# Sus scrofa Uncharacterized protein (I3L6U3)

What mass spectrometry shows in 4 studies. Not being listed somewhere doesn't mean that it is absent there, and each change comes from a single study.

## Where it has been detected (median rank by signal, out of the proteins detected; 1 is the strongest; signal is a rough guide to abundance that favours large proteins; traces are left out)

  blood serum; #92 of 320 (1 study)
  cerebrospinal fluid; #190 of 740 (1 study)

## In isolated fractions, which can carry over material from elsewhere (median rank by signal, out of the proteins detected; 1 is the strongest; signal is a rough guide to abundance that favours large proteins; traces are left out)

  blood plasma, depleted of abundant proteins; #90 of 1100 (1 study)
  blood serum, depleted of abundant proteins; #110 of 390 (1 study)